**hgsnat (Heparan-alpha-glucosaminide N-acetyltransferase isoform X2) in Danio rerio [A0A8M2B716]**

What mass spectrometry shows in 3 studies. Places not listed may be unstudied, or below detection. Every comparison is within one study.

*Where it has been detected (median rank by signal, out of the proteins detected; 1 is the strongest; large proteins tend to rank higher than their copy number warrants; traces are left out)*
* liver; rank 3400 of 5200 (1 study)
* PAC2 cells; rank 3900 of 6400 (1 study)
* embryo; rank 4300 of 7700 (1 study)